== rnaseh2a.L, Ribonuclease, Xenopus laevis ==

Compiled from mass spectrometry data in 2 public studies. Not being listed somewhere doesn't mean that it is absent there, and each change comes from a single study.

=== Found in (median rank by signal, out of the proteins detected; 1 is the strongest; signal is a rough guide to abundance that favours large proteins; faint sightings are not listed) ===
• oocytes  #1800 of 5100 (1 study)

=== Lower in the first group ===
• dexamethasone (48 h) vs not induced, in Xenopus laevis A6-MCI kidney epithelial cells (inducible Multicilin): 1.6-fold (n=3)
• dexamethasone (72 h) vs not induced, in Xenopus laevis A6-MCI kidney epithelial cells (inducible Multicilin): 2.5-fold (n=3)